Title: Caenorhabditis elegans CELE_F40E10.5 DUF148 domain-containing protein

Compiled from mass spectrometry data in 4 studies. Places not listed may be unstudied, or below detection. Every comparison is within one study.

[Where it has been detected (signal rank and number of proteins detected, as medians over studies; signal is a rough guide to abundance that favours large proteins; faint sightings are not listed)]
* young adult — #1300 of 4900 (1 study)
* whole organism — #1600 of 4500 (2 studies, 1400 to 1900)

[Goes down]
* added Sip1 vs no added chaperone [insoluble fraction of lysate from non-synchronized hsp-17 deletion Caenorhabditis elegans heated at 37 °C]: 1.9-fold (n=4)